## NCEH1, Neutral cholesterol ester hydrolase 1 in Equus caballus [A0A9L0R020]

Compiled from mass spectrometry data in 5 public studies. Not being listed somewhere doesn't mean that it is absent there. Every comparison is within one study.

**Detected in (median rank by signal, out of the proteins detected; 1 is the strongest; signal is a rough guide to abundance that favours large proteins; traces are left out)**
- right ventricle; rank 400 of 4600 (1 study)
- left ventricle; rank 500 of 3600 (2 studies, 260 to 740)
- right atrium; rank 740 of 3900 (2 studies, 610 to 870)
- left atrium; rank 810 of 3100 (3 studies, 420 to 830)
- myofibroblasts; rank 1300 of 3200 (1 study)
- common digital extensor tendon; rank 2200 of 3800 (1 study)
- superficial digital flexor tendon; rank 2500 of 4600 (1 study)
- deep digital flexor tendon; rank 2400 of 3900 (1 study)